Fecal bile acids of germ-free mice colonized by fecal microbiome transplant, on standard chow

Germ-free female mice received a fecal microbiome transplant in a study of gestational health and were fed standard chow as the control arm of a Lactobacillus plantarum probiotic intervention. Their feces were extracted with methanol, and a targeted panel of free, taurine- and glycine-conjugated bile acids was measured by LC-MS. Gut bacteria deconjugate primary bile acids made in the liver and convert them into secondary forms such as lithocholic and keto bile acids.

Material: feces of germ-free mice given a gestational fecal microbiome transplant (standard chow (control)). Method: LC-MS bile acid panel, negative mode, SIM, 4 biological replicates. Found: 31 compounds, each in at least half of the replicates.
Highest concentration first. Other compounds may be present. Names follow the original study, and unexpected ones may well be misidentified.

1. beta-Muricholic acid
2. 12-Ketolithocholic acid
3. alpha-Muricholic acid
4. Lithocholic acid
5. Cholic acid
6. Tauro-beta-muricholic acid
7. Hyodeoxycholic acid
8. Taurochenodeoxycholic acid
9. Norcholic acid
10. Isolithocholic acid
11. Chenodeoxycholic acid
12. 7,12-Diketolithocholic acid
13. Taurocholic acid
14. 7-Ketolithocholic acid
15. Tauro-alpha-muricholic acid
16. Lithocholic acid 3-sulfate
17. Ursocholic acid
18. beta-Ursodeoxycholic acid
19. Norursodeoxycholic acid
20. Taurohyodeoxycholic acid or Tauroursodeoxycholic acid
21. Allolithocholic acid
22. Taurodeoxycholic acid
23. 6,7-Diketolithocholic acid
24. Dehydrocholic acid | detected in 3 of 4
25. Glycolithocholic acid
26. Glycodeoxycholic acid
27. Taurolithocholic acid | detected in 3 of 4
28. Glycocholic acid
29. Glycochenodeoxycholic acid
30. Glycohyodeoxycholic acid
31. Glycoursodeoxycholic acid

Beta-muricholic acid, a primary bile acid made by the mouse liver but not by humans, leads the profile, and alpha-muricholic acid is also abundant. Unconjugated secondary bile acids such as 12-ketolithocholic and lithocholic acid rank high, while taurine and glycine conjugates are minor, consistent with active bacterial deconjugation and transformation in the transplanted gut.